Mus musculus Urb1, Nucleolar pre-ribosomal-associated protein 1

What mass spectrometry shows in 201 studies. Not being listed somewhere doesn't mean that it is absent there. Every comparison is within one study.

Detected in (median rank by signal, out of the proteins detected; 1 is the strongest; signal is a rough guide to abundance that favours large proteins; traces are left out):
  ML-1 cells; #440 of 7000 (1 study)
  Th17 cells; #830 of 6000 (1 study)
  B16-F10 cells; #950 of 7400 (1 study)
  activated CD4+ T cells; #760 of 4600 (2 studies, 690 to 820)
  iKras PDAC cells; #980 of 5100 (1 study)
  gastruloids; #990 of 5000 (1 study)
  embryo head; #1200 of 7400 (1 study)
  activated B cells; #1300 of 7800 (2 studies, 1200 to 1300)
  spermatocytes; #1200 of 7000 (1 study)
  Th2 cells; #1300 of 7200 (2 studies, 720 to 1800)
  MH22a cells; #1200 of 6300 (1 study)
  spermatogonia; #1400 of 5900 (2 studies, 1200 to 1600)
  Ba/F3 cells; #1400 of 5300 (2 studies, 890 to 1900)
  round spermatids; #1500 of 6100 (2 studies, 1100 to 2000)
  lymph node T cells; #1600 of 7000 (1 study)
  NSC-34 cells; #1600 of 6300 (1 study)
  embryonic stem cells; #1500 of 5100 (22 studies, middle half 1000 to 2000)
  N9 microglia; #1700 of 6300 (1 study)
  embryo; #1600 of 5700 (1 study)
  AML cells; #1600 of 5600 (1 study)
  blood progenitor cells; #2100 of 8300 (1 study)
  LM3 cells; #1800 of 5800 (1 study)
  cytotoxic T cells; #1900 of 6600 (5 studies, 630 to 2000)
  B cells; #1800 of 6000 (3 studies, 280 to 2600)
  hepatoma cells; #2300 of 8600 (1 study)
  spleen B cells; #1900 of 5900 (2 studies, 1700 to 2100)
  cortical GFP-negative cells; #1400 of 3200 (1 study)
  colon epithelial cells; #2100 of 6200 (2 studies, 1800 to 2400)
  T cells; #2200 of 6800 (2 studies, 1500 to 2900)
  naive CD4+ T cells; #1700 of 4200 (2 studies, 1700 to 1800)
  fibroblasts; #2100 of 6400 (2 studies, 1500 to 2800)
  LLC cells; #2000 of 5500 (1 study)
  CD8+ T cells; #2200 of 6700 (11 studies, middle half 1600 to 3000)
  head; #2100 of 5800 (1 study)
  MutuDC cells; #2300 of 6400 (1 study)
  colon epithelium (Mus musculus with Citrobacter rodentium); #2300 of 6300 (1 study)
  somites; #2500 of 7500 (1 study)
  MIN6 cells; #2600 of 8300 (1 study)
  pluripotent stem cells; #2400 of 7000 (1 study)
  CGR8 cells; #2300 of 6000 (1 study)
  anterior presomitic mesoderm; #2500 of 7500 (1 study)
  E0771 cells; #2300 of 6000 (1 study)
  preCFU-E bone marrow progenitors; #2000 of 4400 (1 study)
  naive CD8+ T cells; #2100 of 4700 (2 studies, 1700 to 2400)
  posterior presomitic mesoderm; #2700 of 7400 (1 study)
  NIH-3T3 cells; #2600 of 6800 (2 studies, 1900 to 3400)
  CD4+ T cells; #2700 of 7100 (6 studies, 1300 to 3500)
  immortalized macrophages; #2300 of 4900 (1 study)
  Neuro-2a cells; #2800 of 7200 (2 studies, 2400 to 3100)
  activated splenocytes; #2400 of 5000 (1 study)
  bone marrow-derived macrophages; #2800 of 7100 (4 studies, 2500 to 4900)
  retinal progenitor cells; #2300 of 4700 (1 study)
  Hepa 1-6 cells; #3000 of 7800 (1 study)
  fetal liver HSPCs; #2100 of 3800 (1 study)
  hepatocytes; #2900 of 7100 (2 studies, 2500 to 3400)
  testis; #2800 of 6600 (6 studies, 810 to 5700)
  mIMCD-3 cells; #2600 of 5100 (2 studies, 2100 to 3100)
  pre-B cells; #2000 of 3100 (1 study)
  neural stem cells; #3000 of 6000 (2 studies, 2100 to 3800)
  cortical astrocytes; #3100 of 6500 (1 study)
  bEnd.3 cells; #2800 of 5300 (2 studies, 2400 to 3200)
  RAW264.7 cells; #2900 of 5700 (2 studies, 1600 to 4200)
  preMegE bone marrow progenitors; #2500 of 4200 (1 study)
  embryonic fibroblasts; #3100 of 6500 (14 studies, middle half 2100 to 3900)
  B16 cells; #2900 of 5600 (1 study)
  CLU177 cells; #2500 of 4100 (1 study)
  primary myoblasts; #2800 of 5000 (2 studies, 1900 to 3800)
  MEF cells; #2900 of 5100 (1 study)
  kidney medullary cells; #2600 of 4200 (1 study)
  bone marrow pro/pre-B cells; #2600 of 4200 (1 study)
  skin fibroblasts; #2900 of 5400 (1 study)
  ovary; #3100 of 5900 (1 study)
  γδT17 cells; #3200 of 6100 (1 study)
  T-cell blasts; #2700 of 4100 (1 study)
  pancreas; #3700 of 7400 (2 studies, 3200 to 4100)
  cortical neurons; #3100 of 5400 (3 studies, 2500 to 5100)
  marginal zone B cells; #3000 of 4900 (1 study)
  splenic marginal zone B cells; #3000 of 4900 (1 study)
  neocortex; #3100 of 5100 (1 study)
  glomeruli; #4300 of 9700 (1 study)
  immortalized bone marrow-derived macrophages; #3200 of 5100 (3 studies, 2700 to 4100)
  cerebral cortex; #3600 of 6300 (1 study)
  colon (Mus musculus with Citrobacter rodentium); #3100 of 4700 (1 study)
  kidney glomerulus; #4300 of 8800 (1 study)
  C2C12 cells; #3900 of 7200 (1 study)
  BMA3.1A7 cells; #3500 of 5500 (1 study)
  blastocyst; #3400 of 5100 (2 studies, 2700 to 4000)
  IMG microglial cells; #4200 of 7700 (2 studies, 3800 to 4500)
  preosteoclasts; #3500 of 5600 (1 study)
  tenocytes; #3700 of 6200 (1 study)
  spleen; #4400 of 8600 (3 studies, 3500 to 4500)
  cortical neurons (Mus musculus with West Nile virus); #3300 of 4800 (1 study)
  podocytes; #4200 of 7400 (1 study)
  lung adenocarcinoma cells; #3700 of 5500 (1 study)
  BV-2 cells; #3900 of 6200 (3 studies, 1700 to 4900)
  colon; #4700 of 8700 (2 studies, 3400 to 6000)
  liver; #4500 of 7500 (10 studies, middle half 3300 to 5300)
  muscle stem cells; #4300 of 6900 (1 study)
  lung fibroblasts; #4500 of 7100 (1 study)
  intestine; #4800 of 8000 (1 study)
  kidney; #4800 of 8100 (2 studies, 3300 to 6400)
  hematopoietic progenitor cells; #4400 of 6600 (1 study)
  mini-oocytes; #4200 of 6000 (1 study)
  spinal cord macrophages; #5200 of 8400 (1 study)
  intestinal epithelial cells; #5000 of 7300 (1 study)
  thymus; #5300 of 8000 (1 study)
  primary neurons; #5700 of 9200 (1 study)
  pancreatic islets; #5700 of 8500 (2 studies, 5600 to 5800)
  microglia; #5700 of 8500 (2 studies, 4700 to 6700)
  striatum; #5900 of 8800 (1 study)
  brain; #6600 of 11000 (1 study)

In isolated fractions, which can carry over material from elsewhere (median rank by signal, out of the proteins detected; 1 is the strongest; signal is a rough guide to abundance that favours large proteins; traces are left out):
  embryonic stem cells, nucleus; #350 of 4200 (3 studies, 230 to 1300)
  embryonic stem cells, chromatin; #320 of 3500 (5 studies, 220 to 700)
  pluripotent stem cells, chromatin; #470 of 5600 (1 study)
  embryonic stem cells, nuclear extract; #430 of 3200 (2 studies, 240 to 620)
  early differentiated embryonic stem cells, chromatin; #560 of 4200 (1 study)
  epiblast stem cells, chromatin; #560 of 4000 (1 study)
  embryonic stem cells, mitotic chromosomes; #520 of 3100 (1 study)
  forebrain excitatory neurons, nucleus; #460 of 2100 (1 study)
  lung, nuclear extract; #1000 of 7400 (1 study)
  pachytene/diplotene/diakinesis spermatocytes, chromatin; #580 of 2000 (1 study)

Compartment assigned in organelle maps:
  nucleus, non-chromatin; E14TG2a cells

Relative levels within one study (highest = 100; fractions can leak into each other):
  fractions of neural stem cells: nucleus 100, whole 53, cytosol 28

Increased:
  LPS + IL-4 stimulation vs naive [primary B cells from mouse lymph nodes, activated in culture]: 3-fold (n=3)
  activated vs naive [primary B cells from mouse lymph nodes]: 2.5-fold (n=3)
  LPS and IL-4 (24 h) vs naive [CD19+ B cells sorted from lymph nodes of adult C57BL/6 mice]: 2-fold (n=3)
  blastocyst vs full-grown oocyte [blastocysts from C57BL/6J female x PWK/PhJ male mice, cultured in vitro from 8-cell embryos vs full-grown oocytes of C57BL/6J female mice]: quantified only in Blastocyst (n=2)
  leukemia with heterozygous mutant IL7R vs control pro/pre-B cells [sorted CD45-intermediate B220-intermediate IgM-negative pro- and pre-B cell precursors from bone marrow of mice]: 1.8-fold (n=3)
  leukemia with homozygous mutant IL7R vs control pro/pre-B cells [sorted CD45-intermediate B220-intermediate IgM-negative pro- and pre-B cell precursors from bone marrow of mice]: 1.9-fold (n=3)
  CD3/CD28 activation for 24 h vs non-stimulated, empty vector [primary CD4+ T cells from mice transduced with an empty vector]: 1.5-fold (n=4)
  CD3/CD28 activation for 48 h vs non-stimulated, empty vector [primary CD4+ T cells from mice transduced with an empty vector]: 1.7-fold (n=4)
  wild-type C. rodentium-attached cells (6 dpi) vs uninfected [EpCAM+ colonic epithelial cells sorted from distal colon of C57BL/6 mice]: 1.5-fold (n=3)
  CRM12 C. rodentium-attached cells (6 dpi) vs uninfected [EpCAM+ colonic epithelial cells sorted from distal colon of C57BL/6 mice]: 1.7-fold (n=3)
  CYLD-deficient vs wild-type, day 4 of reprogramming [mouse embryonic fibroblasts and early iPSC colonies during reprogramming with Yamanaka factors]: 2-fold (n=3)
  LPS (24 h) vs untreated [immortalized mouse macrophages (wild type)]: 1.5-fold (n=3)
  LPS (24 h) vs untreated, in MARCKS knockout cells [immortalized mouse macrophages with CRISPR MARCKS knockout]: 1.5-fold (n=3)
  wild-type Citrobacter rodentium infection vs uninfected [intestinal epithelial cells isolated from the colon of mice]: 1.9-fold (n=2)
  liver-specific Lonp1 knockout vs wild type [liver of mice]: 2.3-fold (n=3)
  24 h activation with anti-CD3/CD28 vs resting, young mice [naive CD4+ T cells purified from spleens of mice]: 6-fold (n=3)
  zygotene vs leptotene spermatocytes [sorted male germ cells from mouse testis]: 1.8-fold (n=3)

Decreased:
  Ant2 knockout vs wild type [CD8 T cells from spleen of mice]: 1.6-fold (n=5)
  C. rodentium-attached vs non-attached cells, wild-type infection at 6 dpi [EpCAM+ colonic epithelial cells sorted from distal colon of C57BL/6 mice]: 1.8-fold (n=3)
  C. rodentium-attached vs non-attached cells, CRM12 infection at 6 dpi [EpCAM+ colonic epithelial cells sorted from distal colon of C57BL/6 mice]: 1.4-fold (n=3)
  Lonp1 siRNA knockdown (48 h) vs non-targeting siRNA [immortalized mouse embryonic fibroblasts]: 1.5-fold (n=3)
  2i + LIF medium vs serum + LIF medium [chromatin purified by SPACE from 46C mouse embryonic stem cells]: 1.8-fold (n=2)
  Pam3CSK4 priming then transfected Kdo2-lipid A vs untreated [immortalized bone-marrow-derived macrophages from mice]: 1.9-fold (n=3)
  differentiated enterocyte-like state (Wnt inhibition with IWP-2) vs crypt-like state (Wnt stimulation with CHIR99021) [mini-gut organoids grown from mouse Lgr5+ intestinal stem cells in Matrigel]: 2.3-fold (n=3)
  differentiated (Wnt inhibition, IWP-2) vs crypt-like (Wnt stimulation, CHIR99021) [mini-gut organoids grown in Matrigel from mouse Lgr5+ intestinal stem cells]: 2.2-fold (n=3)
  ethanol vs untreated, in wild-type cells [mouse kidney medullary (KM) cells]: 2.8-fold (n=3)
  ethanol vs untreated, in Bbs4 knockout cells [mouse kidney medullary (KM) cells]: 2.8-fold (n=3)
  ERK inhibitor (24 h) vs DMSO [primary myoblasts isolated from mouse gastrocnemius muscle and expanded in culture]: 3.2-fold (n=3)
  round spermatids vs late diplotene spermatocytes [sorted male germ cells from mouse testis]: 1.9-fold (n=3)

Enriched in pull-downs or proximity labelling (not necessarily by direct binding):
  Mta3-FLAG pull-down vs untagged control pull-down [anti-FLAG pull-downs from nuclear extracts of mouse E14 embryonic stem cells]: 2.2-fold (n=3, technical repeats)

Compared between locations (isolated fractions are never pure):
  GFP-positive interneurons vs GFP-negative cells, both from sham mice [Mus musculus]: 2.4-fold lower (n=6)
  nuclear extract vs cytosolic fraction [fractions of E14 mouse embryonic stem cells]: 5.4-fold higher (n=2)
  liver vs brain [Mus musculus]: 1.6-fold higher (n=2)
  lung vs liver, ZT7 [Mus musculus nuclear extract]: quantified only in Liver ZT7 (n=3)
  lung vs liver, ZT10 [Mus musculus nuclear extract]: 5.4-fold higher (n=3)
  nucleus vs whole cell input [mouse neural stem cells]: 1.8-fold higher (n=4)
  nucleus vs cytosol [mouse neural stem cells]: 3.5-fold higher (n=4)
  preCFU-E vs preMegE, both wild type [Mus musculus]: 1.5-fold higher (n=3)